**Phosphorylation sites in Saccharomyces cerevisiae wild-type cells under nitrogen starvation versus exponential growth [1-271 of 6794]**

Wild-type baker's yeast was grown in synthetic dextrose complete medium with SILAC-labelled lysine and arginine and sampled either during exponential growth or after nitrogen starvation. Phosphopeptides were enriched on titanium dioxide and quantified by LC-MS/MS. Nitrogen starvation inactivates TORC1, the conserved nutrient-sensing kinase complex that promotes growth and represses autophagy, so many of its direct and indirect substrates are expected to change phosphorylation.

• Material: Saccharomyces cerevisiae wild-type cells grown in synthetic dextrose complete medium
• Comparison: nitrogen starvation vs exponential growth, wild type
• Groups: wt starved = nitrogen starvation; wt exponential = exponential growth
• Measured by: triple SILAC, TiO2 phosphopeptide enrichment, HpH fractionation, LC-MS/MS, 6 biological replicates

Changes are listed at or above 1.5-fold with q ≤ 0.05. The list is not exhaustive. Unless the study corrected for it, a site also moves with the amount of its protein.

Of 22782 phosphorylation sites compared, 2595 were higher and 4199 lower in “wt starved” than in “wt exponential”.

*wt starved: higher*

| Symbol | Site | Protein id | Description | Factor | Consistent replicates |
| --- | --- | --- | --- | --- | --- |
| MRPL38 | S135 | P35996 | Large ribosomal subunit protein uL14m | 460× | 2/2 |
| ATG1 | S517 | P53104 | Serine/threonine-protein kinase ATG1 | 230× | 2/2 |
| GAP1 | S5 | P19145 | General amino-acid permease GAP1 | 69× | 4/4 |
| HEL2 | T530 | Q05580 | E3 ubiquitin-protein ligase HEL2 | 56× | 2/2 |
| MIL1 | S116 | P43564 | Probable lipase MIL1 | 40× | 6/6 |
| SEO1 | S588 | P39709 | Probable transporter SEO1 | 39× | 5/5 |
| SEC7 | S772 | P11075 | ADP-ribosylation factor guanine nucleotide-exchange factor SEC7 | 28× | 6/6 |
| PIB2 | S434 | P53191 | Glutamine sensor PIB2 | 28× | 6/6 |
| ITR1 | S46 | P30605 | Myo-inositol transporter 1 | 28× | 6/6 |
| TIF4631 | S916 | P39935 | Eukaryotic initiation factor 4F subunit p150 | 26× | 6/6 |
| BUD22 | S115 | Q04347 | Bud site selection protein 22 | 26× | 2/2 |
| SSC1 | T440 | P0CS90 | Import motor subunit, mitochondrial | 25× | 2/2 |
| YPK1 | S170 | P12688 | Serine/threonine-protein kinase YPK1 | 21× | 6/6 |
| PIB2 | T432 | P53191 | Glutamine sensor PIB2 | 20× | 5/5 |
| VAC7 | S406 | P53950 | Vacuolar segregation protein 7 | 20× | 2/2 |
| YDL180W | S243 | Q12301 | Uncharacterized membrane protein YDL180W | 19× | 6/6 |
| GCN4 | T61 | P03069 | General control transcription factor GCN4 | 18× | 3/3 |
| SUI3 | S80 | P09064 | Eukaryotic translation initiation factor 2 subunit beta | 17× | 3/3 |
| PMD1 | S1069 | P32634 | Negative regulator of sporulation PMD1 | 17× | 5/5 |
| ATG26 | S487 | Q06321 | Sterol 3-beta-glucosyltransferase | 17× | 5/5 |
| GCN4 | S63 | P03069 | General control transcription factor GCN4 | 16× | 2/2 |
| MTC1 | S72 | P47018 | Maintenance of telomere capping protein 1 | 16× | 6/6 |
| BEM3 | S261 | P32873 | GTPase-activating protein BEM3 | 16× | 6/6 |
| ATG41 | S2 | Q12048 | Autophagy-related protein 41 | 16× | 6/6 |
| ART5 | S91 | P53244 | Arrestin-related trafficking adapter 5 | 16× | 3/3 |
| NUS1 | S60 | Q12063 | Dehydrodolichyl diphosphate synthase complex subunit NUS1 | 15× | 6/6 |
| FAS2 | T171 | P19097 | Fatty acid synthase subunit alpha | 15× | 3/3 |
| ATG41 | S6 | Q12048 | Autophagy-related protein 41 | 15× | 6/6 |
| ERG6 | S33 | P25087 | Sterol 24-C-methyltransferase ERG6 | 15× | 6/6 |
| SNC1 | S25 | P31109 | Synaptobrevin homolog 1 | 15× | 6/6 |
| YLR257W | S187 | Q06146 | Uncharacterized protein YLR257W | 15× | 3/3 |
| YEL043W | S498 | P32618 | Uncharacterized protein YEL043W | 15× | 6/6 |
| YBR225W | S20 | P38321 | Uncharacterized protein YBR225W | 14× | 2/2 |
| VPS15 | S960 | P22219 | Serine/threonine-protein kinase VPS15 | 14× | 4/4 |
| EFR3 | S725 | Q03653 | Protein EFR3 | 13× | 6/6 |
| PFK2 | S828 and/or T830 | P16862 | ATP-dependent 6-phosphofructokinase subunit beta | 13× | 2/2 |
| PKH1 | S15 | Q03407 | Serine/threonine-protein kinase PKH1 | 13× | 2/2 |
| GNP1 | S124 | P48813 | High-affinity glutamine permease | 13× | 6/6 |
| VAC8 | S527 | P39968 | Vacuolar protein 8 | 13× | 6/6 |
| RPS10A | T98 | Q08745 | Small ribosomal subunit protein eS10A | 13× | 6/6 |
| HIP1 | S50 | P06775 | Histidine permease | 13× | 6/6 |
| VPS13 | S453 | Q07878 | Intermembrane lipid transfer protein VPS13 | 13× | 5/5 |
| ORM2 | S22 | Q06144 | Protein ORM2 | 13× | 5/5 |
| MEP2 | S491 | P41948 | Ammonium transporter MEP2 | 13× | 6/6 |
| EFR3 | S727 | Q03653 | Protein EFR3 | 12× | 6/6 |
| MEP2 | T492 | P41948 | Ammonium transporter MEP2 | 12× | 4/4 |
| OSH3 | T356 | P38713 | Oxysterol-binding protein homolog 3 | 12× | 6/6 |
| LDB19 | S99 | Q12502 | Protein LDB19 | 12× | 4/4 |
| UBP3 | S837 | Q01477 | Ubiquitin carboxyl-terminal hydrolase 3 | 12× | 2/2 |
| YEL043W | T496 | P32618 | Uncharacterized protein YEL043W | 12× | 6/6 |
| FUN26 | S58 | P31381 | Nucleoside transporter FUN26 | 12× | 2/2 |
| LDB19 | S104 | Q12502 | Protein LDB19 | 12× | 2/2 |
| ATG29 | S201 | Q12092 | Autophagy-related protein 29 | 11× | 6/6 |
| GCN20 | S95 | P43535 | Protein GCN20 | 11× | 4/4 |
| HEM2 | S254 | P05373 | Delta-aminolevulinic acid dehydratase | 11× | 2/2 |
| KEL1 | S621 | P38853 | Kelch repeat-containing protein 1 | 11× | 6/6 |
| NUP145 | S247 | P49687 | Nucleoporin NUP145 | 11× | 6/6 |
| LEE1 | S21 | Q02799 | Zinc finger protein LEE1 | 11× | 4/4 |
| MET14 | S86 | Q02196 | Adenylyl-sulfate kinase | 11× | 2/2 |
| VCX1 | S13 | Q99385 | Vacuolar calcium ion transporter | 11× | 6/6 |
| YLR257W | T47 | Q06146 | Uncharacterized protein YLR257W | 11× | 6/6 |
| VHC1 | T978 | P38329 | Vacuolar cation-chloride cotransporter 1 | 11× | 4/4 |
| ATG41 | S3 | Q12048 | Autophagy-related protein 41 | 11× | 6/6 |
| ATG33 | S155 | Q06485 | Autophagy-related protein 33 | 11× | 3/3 |
| ATG21 | S63 | Q02887 | Autophagy-related protein 21 | 10× | 6/6 |
| ATG29 | S106 | Q12092 | Autophagy-related protein 29 | 10× | 6/6 |
| NPR1 | S53 | P22211 | Nitrogen permease reactivator protein | 10× | 2/2 |
| YLR257W | T44 | Q06146 | Uncharacterized protein YLR257W | 10× | 6/6 |
| YLR257W | S48 | Q06146 | Uncharacterized protein YLR257W | 10× | 6/6 |
| VTC5 | S336 | P38966 | Vacuole transporter chaperone complex subunit 5 | 10× | 6/6 |
| ATG20 | S90 | Q07528 | Autophagy-related protein 20 | 10× | 5/5 |
| TRP5 | S353 | P00931 | Tryptophan synthase | 10× | 4/4 |
| BDS1 | S12 | Q08347 | Alkyl/aryl-sulfatase BDS1 | 9.9× | 6/6 |
| YIL161W | S32 | P40449 | Uncharacterized protein YIL161W | 9.9× | 3/3 |
| VPS54 | S89 | Q12071 | Vacuolar protein sorting-associated protein 54 | 9.9× | 6/6 |
| SEG1 | S654 | Q04279 | Eisosome protein SEG1 | 9.7× | 6/6 |
| LDB19 | S79 | Q12502 | Protein LDB19 | 9.7× | 6/6 |
| ATG41 | S7 | Q12048 | Autophagy-related protein 41 | 9.7× | 4/4 |
| HIP1 | S66 | P06775 | Histidine permease | 9.6× | 6/6 |
| QDR3 | S360 | P38227 | Quinidine resistance protein 3 | 9.6× | 2/2 |
| TIF4631 | S553 | P39935 | Eukaryotic initiation factor 4F subunit p150 | 9.5× | 6/6 |
| LDB19 | S709 | Q12502 | Protein LDB19 | 9.5× | 6/6 |
| TIF4631 | S512 | P39935 | Eukaryotic initiation factor 4F subunit p150 | 9.4× | 6/6 |
| TIF4632 | S875 | P39936 | Eukaryotic initiation factor 4F subunit p130 | 9.3× | 3/3 |
| TIF4631 | T888 | P39935 | Eukaryotic initiation factor 4F subunit p150 | 9.3× | 4/4 |
| TIF4632 | S853 | P39936 | Eukaryotic initiation factor 4F subunit p130 | 9.3× | 6/6 |
| PAR32 | T85 | Q12515 | Protein PAR32 | 9.3× | 4/4 |
| SIP5 | S446 | P40210 | Protein SIP5 | 9.2× | 2/2 |
| SNC1 | Y10 | P31109 | Synaptobrevin homolog 1 | 9.2× | 2/2 |
| SAC7 | S409 | P17121 | GTPase-activating protein SAC7 | 9.1× | 4/4 |
| AGP1 | S6 | P25376 | General amino acid permease AGP1 | 9.1× | 6/6 |
| ALY2 | S911 | P47029 | Arrestin-related trafficking adapter 3 | 9× | 6/6 |
| GCD6 | S525 | P32501 | Translation initiation factor eIF2B subunit epsilon | 9× | 6/6 |
| TIF4631 | S920 | P39935 | Eukaryotic initiation factor 4F subunit p150 | 9× | 6/6 |
| MYO5 | S1040 | Q04439 | Myosin-5 | 8.9× | 5/5 |
| TIF4632 | T868 | P39936 | Eukaryotic initiation factor 4F subunit p130 | 8.8× | 3/3 |
| SNX41 | S472 | Q04053 | Sorting nexin-41 | 8.8× | 6/6 |
| NPR1 | S167 | P22211 | Nitrogen permease reactivator protein | 8.7× | 3/3 |
| RSR1 | S220 | P13856 | Ras-related protein RSR1 | 8.7× | 6/6 |
| GCN20 | T94 | P43535 | Protein GCN20 | 8.6× | 5/5 |
| DED1 | S543 | P06634 | ATP-dependent RNA helicase DED1 | 8.6× | 6/6 |
| UBP5 | S395 | P39944 | Ubiquitin carboxyl-terminal hydrolase 5 | 8.5× | 4/5 |
| JSN1 | S71 | P47135 | Protein JSN1 | 8.5× | 2/2 |
| DUR3 | S715 | P33413 | Urea active transporter | 8.5× | 6/6 |
| PNS1 | S57 | Q12412 | Protein PNS1 | 8.4× | 5/5 |
| TOM22 | S20 | P49334 | Mitochondrial import receptor subunit TOM22 | 8.4× | 5/5 |
| CUE5 | S10 | Q08412 | Ubiquitin-binding protein CUE5 | 8.4× | 6/6 |
| ATG33 | S119 | Q06485 | Autophagy-related protein 33 | 8.4× | 6/6 |
| HXT1 | S537 | P32465 | Low-affinity glucose transporter HXT1 | 8.3× | 6/6 |
| CAN1 | S54 | P04817 | Arginine permease CAN1 | 8.3× | 6/6 |
| PAR32 | S36 | Q12515 | Protein PAR32 | 8.3× | 6/6 |
| TIF3 | S364 | P34167 | Eukaryotic translation initiation factor 4B | 8.2× | 6/6 |
| MET12 | S421 | P46151 | Methylenetetrahydrofolate reductase 1 | 8.2× | 6/6 |
| TIF4631 | S502 | P39935 | Eukaryotic initiation factor 4F subunit p150 | 8.2× | 6/6 |
| DUR3 | S718 | P33413 | Urea active transporter | 8.2× | 6/6 |
| AGP1 | S3 | P25376 | General amino acid permease AGP1 | 8.1× | 6/6 |
| BSC6 | S33 | Q08280 | Bypass of stop codon protein 6 | 8.1× | 6/6 |
| YOR020W-A | S53 | Q3E824 | Uncharacterized protein YOR020W-A | 8.1× | 6/6 |
| TIF4632 | S880 | P39936 | Eukaryotic initiation factor 4F subunit p130 | 8× | 6/6 |
| AVL9 | S560 | Q12500 | Late secretory pathway protein AVL9 | 8× | 6/6 |
| IKS1 | T406 | P47042 | Probable serine/threonine-protein kinase IKS1 | 8× | 6/6 |
| ATG20 | S515 | Q07528 | Autophagy-related protein 20 | 8× | 6/6 |
| ROG3 | S699 | P43602 | Protein ROG3 | 8× | 3/3 |
| DED1 | S541 | P06634 | ATP-dependent RNA helicase DED1 | 7.9× | 6/6 |
| DUR3 | T714 | P33413 | Urea active transporter | 7.9× | 3/3 |
| VBA4 | S69 | Q04602 | Vacuolar basic amino acid transporter 4 | 7.9× | 6/6 |
| TIF4631 | S503 | P39935 | Eukaryotic initiation factor 4F subunit p150 | 7.9× | 6/6 |
| RGC1 | S356 | Q06108 | Regulator of the glycerol channel 1 | 7.9× | 2/2 |
| MSS4 | T20 | P38994 | Phosphatidylinositol 4-phosphate 5-kinase MSS4 | 7.9× | 3/3 |
| SWA2 | T81 | Q06677 | Auxilin-like clathrin uncoating factor SWA2 | 7.8× | 2/2 |
| STR3 | S456 | P53101 | Cystathionine beta-lyase | 7.8× | 6/6 |
| SLI15 | S48 | P38283 | Inner centromere protein SLI15 | 7.8× | 3/3 |
| SPP382 | S70 | Q06411 | Pre-mRNA-splicing factor SPP382 | 7.8× | 2/2 |
| LEE1 | S282 | Q02799 | Zinc finger protein LEE1 | 7.7× | 4/4 |
| DMA2 | S409 | P53924 | E3 ubiquitin-protein ligase DMA2 | 7.7× | 2/2 |
| HAL5 | S224 | P38970 | Serine/threonine-protein kinase HAL5 | 7.6× | 2/2 |

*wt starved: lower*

| Gene name | Site | Protein id | Description | Factor | Consistent replicates |
| --- | --- | --- | --- | --- | --- |
| PET111 | S734 | P08468 | Protein PET111, mitochondrial | 44× | 2/2 |
| YPK3 | T82 | P38070 | Serine/threonine-protein kinase YPK3 | 38× | 6/6 |
| HFM1 | S958 | P51979 | ATP-dependent DNA helicase MER3 | 33× | 2/2 |
| HXT3 | S23 | P32466 | Low-affinity glucose transporter HXT3 | 26× | 6/6 |
| NNK1 | T161 | P36003 | Nitrogen network kinase 1 | 24× | 6/6 |
| MKT1 | S8 | P40850 | Post-transcriptional regulator MKT1 | 24× | 2/2 |
| KSP1 | S909 | P38691 | Serine/threonine-protein kinase KSP1 | 23× | 5/5 |
| YPK3 | S519 | P38070 | Serine/threonine-protein kinase YPK3 | 23× | 6/6 |
| MIG1 | S230 | P27705 | Regulatory protein MIG1 | 22× | 4/4 |
| PCL1 | S43 | P24867 | PHO85 cyclin-1 | 22× | 6/6 |
| STP1 | S108 | Q00947 | Transcription factor STP1 | 21× | 3/3 |
| SFG1 | T28 | Q12507 | Superficial pseudohyphal growth protein 1 | 19× | 6/6 |
| SIP2 | T49 | P34164 | SNF1 protein kinase subunit beta-2 | 18× | 5/5 |
| TCO89 | T765 | Q08921 | Target of rapamycin complex 1 subunit TCO89 | 17× | 2/2 |
| VHC1 | T888 | P38329 | Vacuolar cation-chloride cotransporter 1 | 17× | 4/4 |
| BUL1 | S195 | P48524 | Ubiquitin ligase-binding protein BUL1 | 17× | 6/6 |
| GLN3 | S372 | P18494 | Nitrogen regulatory protein GLN3 | 17× | 3/3 |
| BTN2 | S30 | P53286 | Protein BTN2 | 16× | 3/3 |
| YLR049C | S80 | Q12110 | Uncharacterized protein YLR049C | 16× | 6/6 |
| YDL129W | S267 | Q07555 | Uncharacterized protein YDL129W | 16× | 5/6 |
| REG1 | S572 | Q00816 | Resistance to glucose repression protein 1 | 16× | 6/6 |
| MIG1 | S302 | P27705 | Regulatory protein MIG1 | 15× | 6/6 |
| HAL5 | S72 | P38970 | Serine/threonine-protein kinase HAL5 | 15× | 6/6 |
| SRL3 | S127 | P36167 | Protein SRL3 | 14× | 3/3 |
| DCP2 | S729 | P53550 | m7GpppN-mRNA hydrolase | 14× | 6/6 |
| IST2 | Y123 and/or Y130 | P38250 | Increased sodium tolerance protein 2 | 14× | 2/2 |
| IVY1 | S419 | Q04934 | Protein IVY1 | 14× | 2/2 |
| YHP1 | T139 | Q04116 | Homeobox protein YHP1 | 14× | 6/6 |
| MRX12 | S7 | P47084 | MIOREX complex component 12 | 14× | 2/2 |
| SSK2 | S37 | P53599 | MAP kinase kinase kinase SSK2 | 14× | 2/2 |
| DNF3 | S658 | Q12674 | Probable phospholipid-transporting ATPase DNF3 | 14× | 3/3 |
| SWI5 | S411 | P08153 | Transcriptional factor SWI5 | 14× | 3/3 |
| SYH1 | S687 | Q02875 | SMY2 homolog 2 | 13× | 6/6 |
| PAR32 | S34 | Q12515 | Protein PAR32 | 13× | 3/3 |
| NSR1 | S127 | P27476 | Nuclear localization sequence-binding protein | 13× | 2/2 |
| HXT3 | S25 | P32466 | Low-affinity glucose transporter HXT3 | 13× | 6/6 |
| NRG2 | S100 | P38082 | Probable transcriptional regulator NRG2 | 12× | 6/6 |
| TEF1 | T22 | P02994 | Elongation factor 1-alpha | 12× | 2/2 |
| KCS1 | S97 | Q12494 | Inositol hexakisphosphate kinase 1 | 12× | 6/6 |
| RRP3 | S45 | P38712 | ATP-dependent rRNA helicase RRP3 | 12× | 6/6 |
| CAB3 | S81 | P36076 | Coenzyme A biosynthesis protein 3 | 12× | 3/3 |
| COQ5 | S37 | P49017 | 2-methoxy-6-polyprenyl-1,4-benzoquinol methylase, mitochondrial | 12× | 3/3 |
| LHP1 | S235 | P33399 | La protein homolog | 12× | 6/6 |
| YLR177W | S34 | Q06251 | Uncharacterized protein YLR177W | 12× | 6/6 |
| PCL1 | T250 | P24867 | PHO85 cyclin-1 | 12× | 6/6 |
| DHR2 | S11 | P36009 | Probable ATP-dependent RNA helicase DHR2 | 12× | 2/2 |
| PIB2 | S97 | P53191 | Glutamine sensor PIB2 | 12× | 4/4 |
| YPK3 | S105 | P38070 | Serine/threonine-protein kinase YPK3 | 11× | 2/2 |
| CLN2 | S411 | P20438 | G1/S-specific cyclin CLN2 | 11× | 6/6 |
| PAR32 | S141 | Q12515 | Protein PAR32 | 11× | 6/6 |
| RSM19 | S84 | P53733 | Small ribosomal subunit protein uS19m | 11× | 2/2 |
| CLN2 | S518 | P20438 | G1/S-specific cyclin CLN2 | 11× | 2/2 |
| GZF3 | S295 | P42944 | Protein GZF3 | 11× | 4/4 |
| YHP1 | T89 | Q04116 | Homeobox protein YHP1 | 11× | 6/6 |
| NEW1 | S122 | Q08972 | [NU+] prion formation protein 1 | 11× | 6/6 |
| TMC1 | S11 | Q08422 | AN1-type zinc finger protein TMC1 | 11× | 2/2 |
| MRS6 | S464 | P32864 | Rab proteins geranylgeranyltransferase component A | 11× | 6/6 |
| SFG1 | S189 | Q12507 | Superficial pseudohyphal growth protein 1 | 11× | 6/6 |
| STP1 | S140 | Q00947 | Transcription factor STP1 | 11× | 6/6 |
| REG1 | S2 | Q00816 | Resistance to glucose repression protein 1 | 10× | 3/3 |
| MIG3 | S242 | P39943 | Transcription corepressor MIG3 | 10× | 6/6 |
| EIS1 | S838 | Q05050 | Eisosome protein 1 | 10× | 4/4 |
| TDA1 | T484 | Q03533 | Serine/threonine-protein kinase TDA1 | 10× | 3/3 |
| PMA1 | S15 | P05030 | Plasma membrane ATPase 1 | 10× | 6/6 |
| SCP160 | S54 | P06105 | Protein SCP160 | 10× | 6/6 |
| REG1 | S889 | Q00816 | Resistance to glucose repression protein 1 | 10× | 2/2 |
| CLA4 | S559 | P48562 | Serine/threonine-protein kinase CLA4 | 10× | 2/2 |
| TRK1 | T746 | P12685 | High-affinity potassium transport protein | 9.9× | 6/6 |
| NRG2 | T99 | P38082 | Probable transcriptional regulator NRG2 | 9.9× | 6/6 |
| RMD8 | S107 | P43620 | Sporulation protein RMD8 | 9.9× | 5/5 |
| PET123 | S24 | P17558 | Small ribosomal subunit protein mS26 | 9.9× | 5/5 |
| BER1 | S229 | Q06688 | SRR1-like protein BER1 | 9.8× | 2/2 |
| AMN1 | S37 | P38285 | Antagonist of mitotic exit network protein 1 | 9.7× | 3/3 |
| SAK1 | S682 | P38990 | SNF1-activating kinase 1 | 9.7× | 3/3 |
| PCL1 | T197 | P24867 | PHO85 cyclin-1 | 9.7× | 2/2 |
| ECL1 | S124 | P48235 | Extender of the chronological lifespan protein 1 | 9.7× | 4/4 |
| PAR32 | S138 | Q12515 | Protein PAR32 | 9.6× | 6/6 |
| BUL2 | S68 | Q03758 | Ubiquitin ligase-binding protein BUL2 | 9.6× | 6/6 |
| SAS4 | S425 | Q04003 | Something about silencing protein 4 | 9.5× | 3/3 |
| FRT1 | T87 | Q99332 | Protein HPH1 | 9.5× | 3/3 |
| VHS2 | S46 | P40463 | Protein VHS2 | 9.5× | 6/6 |
| VHR2 | T445 | P40041 | Transcription factor VHR2 | 9.5× | 3/3 |
| SYH1 | S717 | Q02875 | SMY2 homolog 2 | 9.5× | 6/6 |
| TCO89 | S73 | Q08921 | Target of rapamycin complex 1 subunit TCO89 | 9.4× | 5/5 |
| PPQ1 | S207 | P32945 | Serine/threonine-protein phosphatase PPQ | 9.2× | 2/2 |
| MRPL25 | S64 | P23369 | Large ribosomal subunit protein mL59 | 9.1× | 4/4 |
| IRE1 | S841 | P32361 | Serine/threonine-protein kinase/endoribonuclease IRE1 | 9.1× | 5/5 |
| RPM2 | S154 | Q02773 | Ribonuclease P protein component, mitochondrial | 9× | 2/2 |
| YPK3 | S72 | P38070 | Serine/threonine-protein kinase YPK3 | 8.9× | 4/4 |
| YPK3 | S76 | P38070 | Serine/threonine-protein kinase YPK3 | 8.9× | 4/4 |
| SLT2 | Y192 | Q00772 | Mitogen-activated protein kinase SLT2/MPK1 | 8.9× | 3/3 |
| DOT6 | S262 | P40059 | Transcriptional regulatory protein DOT6 | 8.8× | 6/6 |
| MNR2 | T463 | P35724 | Manganese resistance protein MNR2 | 8.8× | 6/6 |
| NPR1 | S251 | P22211 | Nitrogen permease reactivator protein | 8.7× | 4/4 |
| STB3 | S241 | Q12427 | Protein STB3 | 8.7× | 5/5 |
| APL6 | S10 | P46682 | AP-3 complex subunit beta | 8.7× | 6/6 |
| TCO89 | T52 | Q08921 | Target of rapamycin complex 1 subunit TCO89 | 8.6× | 6/6 |
| SND1 | T665 | Q04007 | SRP-independent targeting protein 1 | 8.6× | 6/6 |
| TCO89 | S84 | Q08921 | Target of rapamycin complex 1 subunit TCO89 | 8.6× | 6/6 |
| REG1 | S886 | Q00816 | Resistance to glucose repression protein 1 | 8.5× | 5/5 |
| GLN3 | T275 | P18494 | Nitrogen regulatory protein GLN3 | 8.4× | 2/2 |
| TYE7 | T237 | P33122 | Transcription factor TYE7 | 8.4× | 6/6 |
| UTR1 | S74 | P21373 | NAD(+) kinase | 8.3× | 5/5 |
| MRS6 | S335 | P32864 | Rab proteins geranylgeranyltransferase component A | 8.3× | 3/3 |
| PSK1 | S598 | P31374 | Serine/threonine-protein kinase PSK1 | 8.3× | 6/6 |
| GLN3 | S712 | P18494 | Nitrogen regulatory protein GLN3 | 8.2× | 4/4 |
| NST1 | T1063 | P53935 | Stress response protein NST1 | 8.2× | 6/6 |
| RRN9 | T326 | P53437 | RNA polymerase I-specific transcription initiation factor RRN9 | 8.2× | 3/3 |
| MIG1 | S314 | P27705 | Regulatory protein MIG1 | 8.2× | 6/6 |
| OSH3 | S344 | P38713 | Oxysterol-binding protein homolog 3 | 8.2× | 5/5 |
| DIF1 | T102 | O13577 | Damage-regulated import facilitator 1 | 8.2× | 6/6 |
| PRS1 | S218 | P32895 | Ribose-phosphate pyrophosphokinase 1 | 8.1× | 6/6 |
| TDA1 | S380 | Q03533 | Serine/threonine-protein kinase TDA1 | 8.1× | 6/6 |
| CCP1 | S76 | P00431 | Cytochrome c peroxidase, mitochondrial | 8× | 2/2 |
| FRT1 | S362 | Q99332 | Protein HPH1 | 8× | 6/6 |
| SMC4 | S1118 | Q12267 | Structural maintenance of chromosomes protein 4 | 8× | 2/2 |
| PKH2 | T95 | Q12236 | Serine/threonine-protein kinase PKH2 | 8× | 2/2 |
| TFB6 | T111 | Q08816 | General transcription and DNA repair factor IIH subunit TFB6 | 8× | 6/6 |
| LDB19 | S768 | Q12502 | Protein LDB19 | 7.9× | 4/4 |
| GLN3 | S380 | P18494 | Nitrogen regulatory protein GLN3 | 7.9× | 6/6 |
| TDA1 | S449 | Q03533 | Serine/threonine-protein kinase TDA1 | 7.9× | 6/6 |
| IRE1 | S840 | P32361 | Serine/threonine-protein kinase/endoribonuclease IRE1 | 7.8× | 6/6 |
| IRA2 | S631 | P19158 | Inhibitory regulator protein IRA2 | 7.8× | 6/6 |
| SFG1 | T45 | Q12507 | Superficial pseudohyphal growth protein 1 | 7.8× | 5/5 |
| TIM8 | S5 | P57744 | Mitochondrial import inner membrane translocase subunit TIM8 | 7.7× | 6/6 |
| PCL1 | T39 | P24867 | PHO85 cyclin-1 | 7.7× | 6/6 |
| PIB2 | S82 | P53191 | Glutamine sensor PIB2 | 7.6× | 6/6 |
| PSK1 | S192 | P31374 | Serine/threonine-protein kinase PSK1 | 7.6× | 6/6 |
| BRE4 | S22 | Q07660 | Protein BRE4 | 7.6× | 4/4 |
| CLB1 | S157 | P24868 | G2/mitotic-specific cyclin-1 | 7.6× | 4/4 |
| GIS3 | S333 | Q12418 | Protein GIS3 | 7.6× | 3/3 |
| PMA1 | S8 | P05030 | Plasma membrane ATPase 1 | 7.6× | 2/2 |
| KSP1 | S902 | P38691 | Serine/threonine-protein kinase KSP1 | 7.5× | 4/4 |
| STP1 | S137 | Q00947 | Transcription factor STP1 | 7.5× | 6/6 |
| MSB1 | S818 | P21339 | Morphogenesis-related protein MSB1 | 7.5× | 4/4 |

Several known TORC1-dependent sites are lower in starved cells, including GLN3 S372, sites on the S6 kinase-like YPK3, the TORC1 subunit TCO89 (T765), and the kinases KSP1 and NNK1. Sites on the autophagy proteins ATG1, ATG41 and ATG26 and on the starvation-responsive transcription factor GCN4 are higher, consistent with autophagy induction and an amino acid starvation response. These are site-level changes that are not corrected for shifts in the amount of each protein.